## Afg2b, ATPase family gene 2 protein homolog B, Mus musculus

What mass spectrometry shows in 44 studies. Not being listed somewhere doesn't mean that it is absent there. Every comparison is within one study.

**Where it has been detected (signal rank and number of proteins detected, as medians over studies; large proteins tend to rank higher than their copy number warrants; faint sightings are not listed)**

bone marrow; #2400 of 6200 (1 study)
lung adenocarcinoma cells; #2300 of 5500 (1 study)
B cells; #3200 of 7500 (1 study)
thoracic aorta; #3400 of 7900 (1 study)
gonadal adipose tissue; #3300 of 6400 (1 study)
astrocytes; #3300 of 6200 (1 study)
hippocampus; #3400 of 6800 (3 studies, 2100 to 4200)
brain; #3500 of 6700 (4 studies, 560 to 6700)
stomach; #3700 of 7100 (1 study)
subcutaneous white adipose tissue; #3700 of 7100 (2 studies, 3100 to 4400)
mini-oocytes; #3500 of 6000 (1 study)
spleen; #4000 of 7400 (2 studies, 2300 to 5700)
cortical neurons; #4300 of 8600 (1 study)
cortex; #3800 of 6700 (1 study)
MIN6 cells; #4400 of 8300 (1 study)
ovary; #4300 of 7900 (1 study)
kidney tubules; #4000 of 6600 (1 study)
CD8+ T cells; #4400 of 7300 (2 studies, 4000 to 4700)
Th2 cells; #4400 of 7200 (1 study)
embryonic fibroblasts; #4600 of 7700 (1 study)
large intestine; #4500 of 7300 (1 study)
pancreas; #4700 of 7900 (1 study)
Hepa 1-6 cells; #4700 of 7800 (1 study)
hepatoma cells; #5100 of 8600 (1 study)
IMG microglial cells; #4900 of 7700 (2 studies, 4300 to 5400)
kidney; #5700 of 11000 (1 study)
kidney glomerulus; #5200 of 8800 (1 study)
NIH-3T3 cells; #4600 of 6800 (1 study)
glomeruli; #5600 of 9700 (1 study)
lung; #5200 of 8300 (2 studies, 3800 to 6700)
liver; #5400 of 8700 (4 studies, 3800 to 5700)
T cells; #5100 of 7400 (1 study)
fibroblasts; #5300 of 7900 (1 study)
primary neurons; #5700 of 9200 (1 study)

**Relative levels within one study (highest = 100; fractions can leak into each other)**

liver 100, kidney 81, brain 51
heart 100, skeletal muscle 93, bone marrow 25, spleen 24, down to brain 13

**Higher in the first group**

primary B cells from mouse lymph nodes | activated vs naive | 2.2× (n=3)
B cells purified from lymph nodes of adult C57BL/6 mice | anti-IgM + anti-CD40 + IL-4 (40 h) vs naive | 1.8× (n=3)
B cells purified from lymph nodes of adult C57BL/6 mice | anti-IgM + IL-4 (40 h) vs naive | 1.5× (n=3)
primary CD4+ T cells from mice transduced with an empty vector | CD3/CD28 activation for 48 h vs non-stimulated, empty vector | 1.5× (n=4)
CD8+ T cells from wild-type mice | CD3/CD28 stimulation for 48 h vs not stimulated, Foxk1 knockout | 2.1× (n=4)
mouse embryonic fibroblasts and early iPSC colonies during reprogramming with Yamanaka factors | day 3 vs day 0 of reprogramming, CYLD-deficient | 2.6× (n=3)
mouse CCE embryonic stem cells | wild-type LSD1 rescue vs Lsd1 knockout | 1.5× (n=4)
oocyte-like cells (mini-oocytes) induced in culture from mouse embryonic stem cells vs fully grown oocytes collected from ovaries of mice | 4F mini-oocytes (day 21) vs in vivo fully grown oocytes | 3.5× (n=3)
oocyte-like cells (mini-oocytes) induced in culture from mouse embryonic stem cells vs fully grown oocytes collected from ovaries of mice | 8F mini-oocytes (day 21) vs in vivo fully grown oocytes | 4.5× (n=3)
oocytes isolated from mouse ovaries | postnatal day 10 vs day 5 | 5.4× (n=6)
oocytes isolated from mouse ovaries | postnatal day 21 vs day 15 | 1.9× (n=6)
subcutaneous white adipose tissue of male C57BL/6J mice | cold (5 °C) vs thermoneutral (30 °C), 3 weeks | 1.9× (n=5)

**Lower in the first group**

mouse CCE embryonic stem cells | Lsd1 knockout vs wild type | 1.8× (n=4)
cultured primary mouse mast cells | IgE and IL-4 vs untreated | quantified only in untreated (n=4)

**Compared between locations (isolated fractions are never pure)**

Mus musculus nuclear extract | kidney vs liver, ZT7 | 2.3× lower (n=3)
Mus musculus | liver vs brain | 1.9× higher (n=2)